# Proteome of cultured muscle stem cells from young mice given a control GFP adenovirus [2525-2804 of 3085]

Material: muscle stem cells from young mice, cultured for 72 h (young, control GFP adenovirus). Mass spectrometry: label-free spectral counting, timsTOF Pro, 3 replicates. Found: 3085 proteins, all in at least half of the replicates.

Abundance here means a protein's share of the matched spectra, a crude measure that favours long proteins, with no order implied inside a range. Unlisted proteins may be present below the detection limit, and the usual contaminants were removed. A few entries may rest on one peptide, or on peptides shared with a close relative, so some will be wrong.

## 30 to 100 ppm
symbol	description
Abr	Active breakpoint cluster region-related protein
Acsl5	Long-chain-fatty-acid--CoA ligase 5
Actr10	Actin-related protein 10
Adprs	ADP-ribosylhydrolase ARH3
Aen	Apoptosis-enhancing nuclease
Afdn	Afadin
Afg2a	ATPase family gene 2 protein homolog A
Ahcyl2/Ahcyl1	Putative adenosylhomocysteinase 3
Akt1s1	Proline-rich AKT1 substrate 1
Aldh16a1	Aldehyde dehydrogenase family 16 member A1
Aldh6a1	Methylmalonate-semialdehyde/malonate-semialdehyde dehydrogenase [acylating], mitochondrial
Alkbh5	RNA demethylase ALKBH5
Anapc4	Anaphase-promoting complex subunit 4
Ap4s1	AP-4 complex subunit sigma-1
Apaf1	Apoptotic protease-activating factor 1
Apip	Methylthioribulose-1-phosphate dehydratase
Araf	Serine/threonine-protein kinase A-Raf
Arf2	ADP-ribosylation factor 2
Arglu1	Arginine and glutamate-rich protein 1
Arl2bp	ADP-ribosylation factor-like protein 2-binding protein
Armc8	Armadillo repeat-containing protein 8
Armcx1	Armadillo repeat-containing X-linked protein 1
Armcx3	Armadillo repeat-containing X-linked protein 3
Atp13a1	Endoplasmic reticulum transmembrane helix translocase
Atp2b4	Plasma membrane calcium-transporting ATPase 4
Atp6v1d	V-type proton ATPase subunit D
Bcs1l	Mitochondrial chaperone BCS1
C1qc	Complement C1q subcomponent subunit C
C2	Complement C2
Camk1	Calcium/calmodulin-dependent protein kinase type 1
Ccdc43	Coiled-coil domain-containing protein 43
Ccdc51	Mitochondrial potassium channel
Ccdc90b	Coiled-coil domain-containing protein 90B, mitochondrial
Cd302	CD302 antigen
Cdc40	Pre-mRNA-processing factor 17
Cdk11b	Cyclin-dependent kinase 11B
Cdk5rap3	CDK5 regulatory subunit-associated protein 3
Cdk7	Cyclin-dependent kinase 7
Cep350	Centrosome-associated protein 350
Cetn2	Centrin-2
Cfap418	Cilia- and flagella-associated protein 418
Cfap74	Cilia- and flagella-associated protein 74
Champ1	Chromosome alignment-maintaining phosphoprotein 1
Chchd1	Small ribosomal subunit protein mS37
Chchd6	MICOS complex subunit Mic25
Ciao1	Probable cytosolic iron-sulfur protein assembly protein CIAO1
Cip2a	Protein CIP2A
Cnih4	Protein cornichon homolog 4
Coasy	Bifunctional coenzyme A synthase
Cog2	Conserved oligomeric Golgi complex subunit 2
Cog3	Conserved oligomeric Golgi complex subunit 3
Cog4	Conserved oligomeric Golgi complex subunit 4
Comtd1	Catechol O-methyltransferase domain-containing protein 1
Cops7b	COP9 signalosome complex subunit 7b
Coq7	NADPH-dependent 3-demethoxyubiquinone 3-hydroxylase, mitochondrial
Coro1b	Coronin-1B
Cstf1	Cleavage stimulation factor subunit 1
Ctnna2	Catenin alpha-2
Cwf19l1	CWF19-like protein 1
Dctpp1	dCTP pyrophosphatase 1
Ddah1	N(G),N(G)-dimethylarginine dimethylaminohydrolase 1
Dhcr24	Delta(24)-sterol reductase
Dhx32	Putative pre-mRNA-splicing factor ATP-dependent RNA helicase DHX32
Dnajb1	DnaJ homolog subfamily B member 1
Dpm1	Dolichol-phosphate mannosyltransferase subunit 1
Dpp9	Dipeptidyl peptidase 9
Dr1	Protein Dr1
Drp2	Dystrophin-related protein 2
Eed	Polycomb protein EED
Efemp1	EGF-containing fibulin-like extracellular matrix protein 1
Ehd2	EH domain-containing protein 2
Ehmt1	Histone-lysine N-methyltransferase EHMT1
Eif4e2	Eukaryotic translation initiation factor 4E type 2
Eloa	Elongin-A
Eny2	Transcription and mRNA export factor ENY2
Etfdh	Electron transfer flavoprotein-ubiquinone oxidoreductase, mitochondrial
Fadd	FAS-associated death domain protein
Fahd1	Oxaloacetate tautomerase FAHD1, mitochondrial
Faim	Fas apoptotic inhibitory molecule 1
Fam98b	Protein FAM98B
Fcho2	F-BAR domain only protein 2
Fem1aa	Protein fem-1 homolog A-A
Fkbp8	Peptidyl-prolyl cis-trans isomerase FKBP8
Foxk1	Forkhead box protein K1
Gak	Cyclin-G-associated kinase
Gale	UDP-glucose 4-epimerase
Gcat	2-amino-3-ketobutyrate coenzyme A ligase, mitochondrial
Gga1	ADP-ribosylation factor-binding protein GGA1
Gltp	Glycolipid transfer protein
Gnb2	Guanine nucleotide-binding protein G(I)/G(S)/G(T) subunit beta-2
Gng12	Guanine nucleotide-binding protein G(I)/G(S)/G(O) subunit gamma-12
Gng2	Guanine nucleotide-binding protein G(I)/G(S)/G(O) subunit gamma-2
Gpn3	GPN-loop GTPase 3
Grb10	Growth factor receptor-bound protein 10
Gtpbp8	GTP-binding protein 8
Hacd3	Very-long-chain (3R)-3-hydroxyacyl-CoA dehydratase 3
Hccs	Holocytochrome c-type synthase
Hddc2	5'-deoxynucleotidase HDDC2
Hint2	Adenosine 5'-monophosphoramidase HINT2
Hmgb3	High mobility group protein B3
Hycc1	Hyccin
Iffo1	Non-homologous end joining factor IFFO1
Imp4	U3 small nucleolar ribonucleoprotein protein IMP4
Inpp1	Inositol polyphosphate 1-phosphatase
Ints14	Integrator complex subunit 14
Ints9	Integrator complex subunit 9
Iws1	Protein IWS1 homolog
Kif3a	Kinesin-like protein KIF3A
Klhdc4	Kelch domain-containing protein 4
Kmt2d	Histone-lysine N-methyltransferase 2D
Lamtor3	Ragulator complex protein LAMTOR3
Lancl2	LanC-like protein 2
Larp4b	La-related protein 4B
Lclat1	Lysocardiolipin acyltransferase 1
Lcp1	Plastin-2
Letmd1	LETM1 domain-containing protein 1
Lgmn	Legumain
Lrba	Lipopolysaccharide-responsive and beige-like anchor protein
Lrrc58	Leucine-rich repeat-containing protein 58
Maea	E3 ubiquitin-protein transferase MAEA
Maip1	m-AAA protease-interacting protein 1, mitochondrial
Mapk3	Mitogen-activated protein kinase 3
Mapkap1	Target of rapamycin complex 2 subunit MAPKAP1
Marcksl1	MARCKS-related protein
Mavs	Mitochondrial antiviral-signaling protein
Mcee	Methylmalonyl-CoA epimerase, mitochondrial
Mcm3ap	Germinal-center associated nuclear protein
Mcmbp	Mini-chromosome maintenance complex-binding protein
Med22	Mediator of RNA polymerase II transcription subunit 22
Med9	Mediator of RNA polymerase II transcription subunit 9
Mettl16	RNA N(6)-adenosine-methyltransferase METTL16
Mib1	E3 ubiquitin-protein ligase MIB1
Mical2	[F-actin]-monooxygenase MICAL2
Micall2	MICAL-like protein 2
Mid1	E3 ubiquitin-protein ligase Midline-1
Mlycd	Malonyl-CoA decarboxylase, mitochondrial
Mms19	MMS19 nucleotide excision repair protein homolog
Mospd1	Motile sperm domain-containing protein 1
Mri1	Methylthioribose-1-phosphate isomerase
Mrpl12	Large ribosomal subunit protein bL12m
Mrpl19	Large ribosomal subunit protein bL19m
Mrpl2	Large ribosomal subunit protein uL2m
Mrpl23	Large ribosomal subunit protein uL23m
Mrpl50	Large ribosomal subunit protein mL50
Mrpl51	Large ribosomal subunit protein mL51
Mrpl54	Large ribosomal subunit protein mL54
Mrps16	Small ribosomal subunit protein bS16m
Mrps21	Small ribosomal subunit protein bS21m
Mrps7	Small ribosomal subunit protein uS7m
Mtfr1l	Mitochondrial fission regulator 1-like
Mtif2	Translation initiation factor IF-2, mitochondrial
Mxra7	Matrix-remodeling-associated protein 7
Naa16	N-alpha-acetyltransferase 16, NatA auxiliary subunit
Naa30	N-alpha-acetyltransferase 30
Naxd	ATP-dependent (S)-NAD(P)H-hydrate dehydratase
Ncor1	Nuclear receptor corepressor 1
Ndc1	Nucleoporin NDC1
Ndufa11	NADH dehydrogenase [ubiquinone] 1 alpha subcomplex subunit 11
Ndufa6	NADH dehydrogenase [ubiquinone] 1 alpha subcomplex subunit 6
Ndufb3	NADH dehydrogenase [ubiquinone] 1 beta subcomplex subunit 3
Ndufs4	NADH dehydrogenase [ubiquinone] iron-sulfur protein 4, mitochondrial
Nfkb1	Nuclear factor NF-kappa-B p105 subunit
Nkiras2	NF-kappa-B inhibitor-interacting Ras-like protein 2
Nle1	Notchless protein homolog 1
Nol6	Nucleolar protein 6
Npepl1	Probable aminopeptidase NPEPL1
Nqo2	Ribosyldihydronicotinamide dehydrogenase [quinone]
Nras/Kras/Hras	GTPase NRas
Nsa2	Ribosome biogenesis protein NSA2 homolog
Nt5c3b	7-methylguanosine phosphate-specific 5'-nucleotidase
Nup58	Nucleoporin p58/p45
Nxn	Nucleoredoxin
Olfml2b	Olfactomedin-like protein 2B
Otud7b	OTU domain-containing protein 7B
Pam16	Mitochondrial import inner membrane translocase subunit TIM16
Panx1	Pannexin-1
Parl	Presenilin-associated rhomboid-like protein, mitochondrial
Parvb	Beta-parvin
Pbdc1	Protein PBDC1
Peak1	Inactive tyrosine-protein kinase PEAK1
Pgm5	Phosphoglucomutase-like protein 5
Pgp	Glycerol-3-phosphate phosphatase
Pik3r1	Phosphatidylinositol 3-kinase regulatory subunit alpha
Pkn1	Serine/threonine-protein kinase N1
Plxna2	Plexin-A2
Pofut1	GDP-fucose protein O-fucosyltransferase 1
Polr1b	DNA-directed RNA polymerase I subunit RPA2
Pon2	Serum paraoxonase/arylesterase 2
Ppil1	Peptidyl-prolyl cis-trans isomerase-like 1
Ppil4	Peptidyl-prolyl cis-trans isomerase-like 4
Ppp4r2	Serine/threonine-protein phosphatase 4 regulatory subunit 2
Prim1	DNA primase small subunit
Prkrip1	PRKR-interacting protein 1
Proc	Vitamin K-dependent protein C
Psmg1	Proteasome assembly chaperone 1
Ptgr3	Prostaglandin reductase-3
Ptpn21	Tyrosine-protein phosphatase non-receptor type 21
Pwp1	Periodic tryptophan protein 1 homolog
Pwwp3b	PWWP domain-containing DNA repair factor 3B
Q3U6N9	UPF0488 protein C8orf33 homolog
Q6PIU9	Uncharacterized protein FLJ45252 homolog
Rab23	Ras-related protein Rab-23
Rad21	Double-strand-break repair protein rad21 homolog
Rala	Ras-related protein Ral-A
Ralgps2	Ras-specific guanine nucleotide-releasing factor RalGPS2
Rap2b	Ras-related protein Rap-2b
Rbm5	RNA-binding protein 5
Rcn3	Reticulocalbin-3
Rin3	Ras and Rab interactor 3
Rnf7	RING-box protein 2
Rpf1	Ribosome production factor 1
Rpl36a	Large ribosomal subunit protein eL42
Rps29	Small ribosomal subunit protein uS14
Rptor	Regulatory-associated protein of mTOR
Rtn3	Reticulon-3
Sbf1	Myotubularin-related protein 5
Scamp2	Secretory carrier-associated membrane protein 2
Scamp3	Secretory carrier-associated membrane protein 3
Scd2/Scd1/Scd4/…	Stearoyl-CoA desaturase 2
Scyl1	N-terminal kinase-like protein
Sec62	Translocation protein SEC62
Sfxn3	Sideroflexin-3
Sik3	Serine/threonine-protein kinase SIK3
Six1/Six2	Homeobox protein SIX1
Slc25a1	Tricarboxylate transport protein, mitochondrial
Slc29a1	Equilibrative nucleoside transporter 1
Slc7a1	High affinity cationic amino acid transporter 1
Slc7a6	Y+L amino acid transporter 2
Smndc1	Survival of motor neuron-related-splicing factor 30
Smpx	Small muscular protein
Sms	Spermine synthase
Snrpb2	U2 small nuclear ribonucleoprotein B''
Spcs3	Signal peptidase complex subunit 3
Spin1/Spin2c	Spindlin-1
Stag1	Cohesin subunit SA-1
Stam2	Signal transducing adapter molecule 2
Stat2	Signal transducer and activator of transcription 2
Sting1	Stimulator of interferon genes protein
Stk3/Stk4	Serine/threonine-protein kinase 3
Stmn1	Stathmin
Stub1	E3 ubiquitin-protein ligase CHIP
Sub1	Activated RNA polymerase II transcriptional coactivator p15
Swap70	Switch-associated protein 70
Sytl2	Synaptotagmin-like protein 2
Tbk1	Serine/threonine-protein kinase TBK1
Tceal5/Tceal3	Transcription elongation factor A protein-like 5
Tdrd3	Tudor domain-containing protein 3
Tecr	Very-long-chain enoyl-CoA reductase
Thyn1	Thymocyte nuclear protein 1
Tkfc	Triokinase/FMN cyclase
Tmlhe	Trimethyllysine dioxygenase, mitochondrial
Toe1	Target of EGR1 protein 1
Tor2a	Torsin-2A
Tra2a	Transformer-2 protein homolog alpha
Trappc2	Trafficking protein particle complex subunit 2
Tsen34	tRNA-splicing endonuclease subunit Sen34
Tspan14	Tetraspanin-14
Tsr2	Pre-rRNA-processing protein TSR2 homolog
Ttc3	E3 ubiquitin-protein ligase TTC3
Tubb1	Tubulin beta-1 chain
Tut1	Speckle targeted PIP5K1A-regulated poly(A) polymerase
Txlnb	Beta-taxilin
Ubxn7	UBX domain-containing protein 7
Uchl5	Ubiquitin carboxyl-terminal hydrolase isozyme L5
Unc45a	Protein unc-45 homolog A
Urb1	Nucleolar pre-ribosomal-associated protein 1
Use1	Vesicle transport protein USE1
Vnn1	Pantetheinase
Vps13c	Intermembrane lipid transfer protein VPS13C
Vps37a	Vacuolar protein sorting-associated protein 37A
Vps50	Syndetin
Vps53	Vacuolar protein sorting-associated protein 53 homolog
Wapl	Wings apart-like protein homolog
Wasf2/Wasf1	Actin-binding protein WASF2
Ylpm1	YLP motif-containing protein 1
Zdbf2	DBF4-type zinc finger-containing protein 2 homolog
Znf281	Zinc finger protein 281
Znf330	Zinc finger protein 330
Zng1	Zinc-regulated GTPase metalloprotein activator 1
Zranb2	Zinc finger Ran-binding domain-containing protein 2